**Homo sapiens TMT1A, Thiol S-methyltransferase TMT1A [Q9H8H3] (entries 1 to 250 of 751)**

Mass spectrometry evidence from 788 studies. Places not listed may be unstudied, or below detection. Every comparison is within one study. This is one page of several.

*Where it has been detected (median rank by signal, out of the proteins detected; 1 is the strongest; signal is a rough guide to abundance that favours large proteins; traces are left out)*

- C3A cells — #72 of 3400 (1 study)
- thoracic aorta — #170 of 6800 (1 study)
- articular chondrocytes — #200 of 7200 (1 study)
- hepatocytes — #160 of 3500 (7 studies, 79 to 370)
- primary hepatocytes — #190 of 4900 (3 studies, 98 to 260)
- liver — #200 of 4700 (21 studies, middle half 130 to 260)
- prostate tumor orthograft (Homo sapiens with Mus musculus) — #160 of 3000 (1 study)
- chronic lymphocytic leukemia cells — #200 of 3800 (3 studies, 110 to 280)
- hepatocyte spheroids — #180 of 3200 (3 studies, 120 to 570)
- anterior lens capsule — #280 of 5500 (1 study)
- air-liquid interface bronchial epithelial cultures (Homo sapiens with Rhinovirus C) — #170 of 1900 (1 study)
- adrenal gland — #320 of 6300 (3 studies, 160 to 740)
- medulla oblongata — #220 of 2900 (1 study)
- cultured adipocytes — #340 of 6000 (1 study)
- exocrine pancreas — #350 of 5800 (2 studies, 270 to 430)
- differentiated neural progenitor cells — #370 of 5900 (1 study)
- blood — #290 of 3400 (1 study)
- pancreatic stroma — #220 of 2000 (1 study)
- BE(2)-C cells — #370 of 5400 (2 studies, 320 to 430)
- HepaRG cells — #260 of 2200 (3 studies, 210 to 370)
- SK-N-BE(2)-C cells — #370 of 4700 (1 study)
- brainstem — #350 of 4000 (1 study)
- adrenal medulla — #280 of 2400 (1 study)
- kidney cortex — #400 of 4600 (2 studies, 310 to 490)
- substantia nigra — #410 of 4800 (3 studies, 340 to 900)
- parietal cortex — #360 of 3700 (1 study)
- Merkel cell carcinoma xenograft tumor (Homo sapiens with Mus musculus) — #630 of 11000 (1 study)
- AML blasts — #470 of 5800 (2 studies, 290 to 650)
- AML cells — #460 of 5400 (2 studies, 420 to 490)
- brown adipocytes — #340 of 3100 (1 study)
- adipose tissue mast cells — #360 of 3000 (1 study)
- occipital cortex — #410 of 3800 (1 study)
- intermediate monocytes — #430 of 4100 (1 study)
- MKN45 cells — #330 of 2400 (1 study)
- jejunal mucosa — #560 of 6400 (1 study)
- JJN-3 cells — #650 of 8400 (1 study)
- thyroid gland — #460 of 4000 (3 studies, 320 to 720)
- high-grade glioma — #430 of 3500 (2 studies, 330 to 520)
- paraganglioma — #440 of 3500 (1 study)
- cytotrophoblast progenitor cells — #420 of 2900 (1 study)
- skin mast cells — #420 of 2900 (1 study)
- leukemic stem/progenitor cells — #720 of 7800 (1 study)
- seminal vesicle — #360 of 1800 (1 study)
- appendix — #380 of 2000 (1 study)
- pancreas — #510 of 3600 (6 studies, 380 to 880)
- olfactory mucosa — #500 of 3300 (1 study)
- ovary — #530 of 3600 (2 studies, 520 to 530)
- lymph node — #400 of 2000 (1 study)
- small airway — #460 of 2600 (1 study)
- liver spheroids — #550 of 3700 (2 studies, 250 to 860)
- iPSC-derived microglia — #510 of 3100 (3 studies, 280 to 630)
- synovial fibroblasts — #710 of 6000 (1 study)
- organotypic epidermis — #760 of 6700 (1 study)
- mammary xenograft tumor (Homo sapiens with Mus musculus) — #840 of 8100 (1 study)
- aortic valve — #580 of 3800 (1 study)
- bronchial epithelial cells — #590 of 3700 (1 study)
- urinary bladder — #540 of 3100 (2 studies, 450 to 640)
- liver metastasis — #830 of 7000 (1 study)
- NCI-H929 cells — #920 of 8500 (1 study)
- bile duct — #520 of 2800 (2 studies, 460 to 590)
- epiretinal membrane — #350 of 1200 (1 study)
- glioblastoma tumor — #580 of 3100 (1 study)
- peripheral blood leukemia cells — #780 of 5600 (3 studies, 610 to 790)
- OPM-2 cells — #940 of 8100 (1 study)
- kidney tubulointerstitium — #870 of 6800 (1 study)
- pancreatic islets — #760 of 5200 (2 studies, 680 to 840)
- mobilized peripheral blood CD34+ cells — #970 of 8300 (1 study)
- NCI-H292 cells — #480 of 2000 (1 study)
- peripheral blood leukocytes — #690 of 4100 (1 study)
- adipocytes — #670 of 3700 (2 studies, 270 to 1100)
- nasal epithelium ALI culture — #720 of 4300 (1 study)
- honeycomb cyst airway — #650 of 3500 (1 study)
- monocytes (Homo sapiens with Zika virus) — #590 of 2800 (1 study)
- peripheral blood AML blasts — #820 of 5500 (1 study)
- mature scar — #420 of 1400 (1 study)
- tonsil — #680 of 3600 (2 studies, 410 to 950)
- CHLA-266 cells — #600 of 2700 (1 study)
- thyroid — #500 of 1900 (3 studies, 120 to 870)
- MM.1S cells — #860 of 5600 (8 studies, middle half 560 to 1700)
- nasal epithelium ALI culture (Homo sapiens with Severe acute respiratory syndrome coronavirus 2) — #750 of 4300 (1 study)
- iPSC-derived astrocytes — #950 of 6800 (3 studies, 860 to 3300)
- bone marrow — #720 of 3800 (2 studies, 370 to 1100)
- TT cells — #1000 of 8100 (1 study)
- LGG275 astrocytoma cells — #850 of 5300 (1 study)
- femoral artery — #710 of 3600 (1 study)
- cartilage — #300 of 620 (1 study)
- muscle-tendon tissue — #650 of 3000 (1 study)
- perirhinal cortex — #840 of 4900 (1 study)
- visceral adipose tissue — #570 of 2300 (3 studies, 490 to 860)
- monocyte-derived dendritic cells — #560 of 2100 (1 study)
- NT2-D1 cells — #840 of 4800 (1 study)
- breast — #800 of 4200 (4 studies, 660 to 1200)
- colon mucosa — #760 of 3700 (4 studies, 470 to 840)
- lung alveoli — #510 of 1700 (1 study)
- colon — #820 of 4300 (7 studies, 520 to 1500)
- bile — #570 of 2000 (2 studies, 500 to 630)
- lung airway cells — #500 of 1500 (1 study)
- right atrial appendage — #810 of 3900 (1 study)
- cerebellum — #790 of 3700 (4 studies, 420 to 1900)
- proximal colon — #520 of 1600 (1 study)
- craniopharyngioma — #790 of 3600 (1 study)
- glioma stem cells — #1100 of 7000 (3 studies, 610 to 4100)
- ileum — #790 of 3500 (1 study)
- temporal artery — #860 of 4200 (1 study)
- temporal lobe — #820 of 3800 (1 study)
- duodenum — #490 of 1300 (2 studies, 350 to 630)
- HepAD38 cells — #900 of 4400 (1 study)
- white matter — #700 of 2600 (3 studies, 630 to 1000)
- lung — #810 of 3400 (9 studies, middle half 590 to 1200)
- cerebellar cortex — #550 of 1500 (1 study)
- Flp-In T-REx 293 cells — #1300 of 8300 (1 study)
- differentiated neurons — #830 of 3200 (1 study)
- RPMI-8226 cells — #1200 of 6200 (2 studies, 690 to 1600)
- jejunal enterocytes — #1200 of 6200 (1 study)
- cholangiocytes — #1300 of 7500 (1 study)
- AMO-1 cells — #1100 of 5300 (1 study)
- distal colon — #590 of 1600 (1 study)
- LP-1 cells — #1300 of 8100 (1 study)
- bone marrow plasma cells — #1000 of 4900 (2 studies, 300 to 1800)
- pericytes — #1200 of 6500 (1 study)
- kidney organoids — #980 of 4200 (1 study)
- synovial membrane — #1300 of 7000 (1 study)
- myocardium — #1200 of 6000 (1 study)
- prostate cancer organoids — #1300 of 7100 (1 study)
- skin organoid epidermis — #1300 of 7100 (1 study)
- HepG2 cells — #1200 of 6400 (18 studies, middle half 790 to 1600)
- terminal ileum — #600 of 1500 (1 study)
- exocrine pancreas parenchyma — #780 of 2500 (1 study)
- microglia — #1300 of 7200 (1 study)
- soleus muscle — #1100 of 4700 (2 studies, 970 to 1200)
- motor cortex — #880 of 3000 (1 study)
- brain — #1100 of 4700 (5 studies, 450 to 1700)
- occipital artery — #1000 of 4200 (1 study)
- ileal surface epithelium — #520 of 1100 (1 study)
- kidney — #880 of 3000 (9 studies, middle half 520 to 1200)
- olfactory bulb — #890 of 3000 (2 studies, 610 to 1200)
- skin — #950 of 3400 (8 studies, middle half 860 to 1300)
- ascending colon — #780 of 2300 (1 study)
- CD34+ bone marrow cells — #1000 of 4100 (1 study)
- thrombus — #790 of 2300 (1 study)
- cultured cancer cells — #1500 of 8300 (1 study)
- MCF10A cells — #1200 of 5600 (9 studies, middle half 940 to 1300)
- alveolar type 2 epithelial cells — #840 of 2600 (1 study)
- brain organoids (Homo sapiens with Oropouche virus) — #1200 of 5200 (1 study)
- subcutaneous adipose tissue — #920 of 3100 (4 studies, 500 to 1100)
- ovarian tumor — #1400 of 7300 (3 studies, 860 to 1900)
- HCC1937 cells — #1100 of 4100 (1 study)
- gastric tumor stroma — #660 of 1500 (1 study)
- dentate gyrus — #1200 of 4900 (1 study)
- placenta — #850 of 2500 (1 study)
- skin tumor — #1400 of 6500 (1 study)
- temporal cortex — #1200 of 4800 (2 studies, 1100 to 1300)
- kidney tubules — #1200 of 5000 (1 study)
- 22Rv1 cells — #1300 of 6000 (5 studies, 1000 to 3100)
- prostate tumor xenograft — #670 of 1500 (1 study)
- placental villi — #990 of 3200 (1 study)
- pancreatic tumor — #1300 of 5100 (4 studies, 880 to 2600)
- myospheres — #890 of 2500 (1 study)
- VCaP cells — #1400 of 6300 (2 studies, 1000 to 1800)
- Purkinje cells — #1000 of 3400 (1 study)
- liver sinusoidal endothelial cells — #1500 of 6800 (1 study)
- KMS-34 cells — #1200 of 4700 (1 study)
- carotid atherosclerotic plaque — #1200 of 4400 (1 study)
- colon submucosa/wall — #1000 of 3000 (1 study)
- carotid artery — #850 of 2200 (1 study)
- hippocampus — #1200 of 4100 (4 studies, 1100 to 1700)
- entorhinal cortex — #1300 of 4800 (1 study)
- neuroepithelial stem cells — #1000 of 3200 (1 study)
- ES-2 cells — #1300 of 4800 (1 study)
- sural nerve — #570 of 920 (1 study)
- meningioma — #610 of 1100 (1 study)
- lung tumor — #1200 of 4100 (4 studies, 690 to 1800)
- MKN cells — #890 of 2200 (1 study)
- dermis — #950 of 2500 (2 studies, 910 to 980)
- platelets — #1100 of 3500 (5 studies, 830 to 1600)
- NT2 cells — #1500 of 6100 (2 studies, 970 to 2000)
- jejunal enteroids — #1600 of 6700 (1 study)
- OCI-Ly1 cells — #1700 of 7900 (1 study)
- anus — #970 of 2600 (1 study)
- diffuse intrinsic pontine glioma cells — #1100 of 3300 (1 study)
- CA1 region of hippocampus — #1400 of 5300 (1 study)
- oral squamous cell carcinoma — #1300 of 4600 (1 study)
- skin-derived mast cells — #1200 of 4100 (1 study)
- skeletal muscle — #900 of 2100 (16 studies, middle half 640 to 1100)
- HEK293 Flp-In cells — #1800 of 8400 (1 study)
- rectal cancer — #1200 of 4000 (1 study)
- gastric tumor tissue immune cells — #790 of 1600 (1 study)
- glioblastoma primary cells — #1100 of 3200 (1 study)
- peripheral blood mononuclear cells — #1600 of 6100 (4 studies, 320 to 2500)
- skeletal muscle myotubes — #1200 of 3400 (2 studies, 830 to 1500)
- type 2 skeletal muscle fibers — #880 of 1900 (1 study)
- choroid plexus organoids — #1600 of 6300 (1 study)
- tubulointerstitium — #730 of 1300 (1 study)
- mammary gland — #620 of 950 (1 study)
- monocyte-derived macrophages — #1500 of 5700 (7 studies, 1300 to 2400)
- lentoid bodies — #1900 of 8700 (1 study)
- esophagus — #900 of 1900 (3 studies, 730 to 1600)
- frontal cortex — #1300 of 4100 (3 studies, 470 to 1600)
- acute myeloid leukemia cells — #1400 of 4300 (1 study)
- pancreatic ductal adenocarcinoma xenograft (Homo sapiens with Mus musculus) — #1100 of 2800 (1 study)
- RT-112 cells — #1100 of 2600 (1 study)
- lens — #670 of 980 (1 study)
- colorectal tumor — #1400 of 4000 (5 studies, 890 to 1800)
- valve interstitial cells — #1900 of 7600 (1 study)
- B cells — #1200 of 2900 (3 studies, 710 to 2600)
- iPSC-derived podocytes — #1300 of 3400 (1 study)
- T47D cells — #1300 of 3800 (7 studies, 380 to 2400)
- patient-derived glioblastoma cells — #1400 of 4100 (1 study)
- trophoblast stem cells — #1600 of 5200 (2 studies, 990 to 2200)
- pelvis — #1600 of 5400 (1 study)
- Huh7 cells (Homo sapiens with Severe acute respiratory syndrome coronavirus 2) — #1900 of 7600 (1 study)
- SK-N-BE(2) cells — #1800 of 6600 (2 studies, 440 to 3200)
- prefrontal cortex — #850 of 1500 (1 study)
- pericytes (Homo sapiens with Human immunodeficiency virus 1 with Severe acute respiratory syndrome coronavirus 2) — #1800 of 6500 (1 study)
- NB1 cells — #2100 of 8300 (2 studies, 1600 to 2500)
- reticulocytes — #770 of 1200 (1 study)
- pancreatic tumor epithelium — #1300 of 3200 (1 study)
- premotor cortex — #1400 of 3700 (1 study)
- tear fluid — #1200 of 2600 (2 studies, 1100 to 1200)
- T-REx-293 cells — #2200 of 8900 (1 study)
- spleen — #1300 of 3200 (1 study)
- cartilage chondrocytes — #1300 of 3100 (1 study)
- MDA-MB-415 cells — #1500 of 4000 (1 study)
- endothelial colony forming cells — #2100 of 8300 (1 study)
- Huh-7 Lunet cells — #1200 of 2700 (1 study)
- breast tumor — #1300 of 3200 (5 studies, 520 to 1400)
- intervertebral disc — #870 of 1400 (1 study)
- placental villi (Homo sapiens with Zika virus) — #1300 of 3200 (1 study)
- stem cell-derived cardiomyocyte aggregates — #1500 of 4000 (1 study)
- melanoma — #2000 of 7300 (3 studies, 900 to 4500)
- epithelium overlying fibroblastic foci — #1200 of 2500 (1 study)
- colon goblet cells — #1900 of 6800 (1 study)
- skull — #1700 of 5100 (1 study)
- pericytes (Homo sapiens with Severe acute respiratory syndrome coronavirus 2) — #1900 of 6500 (1 study)
- CD34+ hematopoietic stem/progenitor cells — #2000 of 7000 (1 study)
- trigeminal ganglion — #1100 of 2300 (1 study)
- right ventricle myocardium — #1200 of 2600 (1 study)
- metastatic pancreatic ductal adenocarcinoma tumor — #2000 of 7000 (1 study)
- MCF-7 cells — #1900 of 6600 (7 studies, 1600 to 2400)
- meninges — #1300 of 2800 (2 studies, 1200 to 1300)
- alveoli — #910 of 1400 (1 study)
- fibroblastic foci — #1300 of 2700 (1 study)
- sonicate fluid — #1300 of 2700 (1 study)
- JeKo-1 cells — #1800 of 5500 (1 study)
- SH-SY5Y cells — #2100 of 7500 (11 studies, middle half 1400 to 3600)
- Huh7 cells — #2100 of 7500 (8 studies, middle half 1700 to 2800)
- intervertebral disc (Homo sapiens with Mycobacterium tuberculosis) — #920 of 1400 (1 study)
- nasal mucosa — #1600 of 4000 (1 study)
- prostate cancer cells — #2400 of 9600 (1 study)
- cerebral cortex — #1900 of 5500 (5 studies, 1300 to 2000)